Clostridioides difficile UDP-N-acetylmuramoylalanine--D-glutamate ligase (murD)

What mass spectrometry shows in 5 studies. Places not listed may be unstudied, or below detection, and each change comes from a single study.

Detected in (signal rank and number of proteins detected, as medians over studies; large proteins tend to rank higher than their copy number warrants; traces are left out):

cultured cells (Clostridioides difficile with Agathobacter rectalis) [#250 of 1700 (1 study)]
spores [#230 of 1100 (1 study)]
cultured cells [#370 of 1600 (3 studies, 200 to 450)]

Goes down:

spores vs vegetative cells [spores of Clostridioides difficile 630 vs vegetative cells of Clostridioides difficile 630 grown in culture]: 1.8-fold (n=3)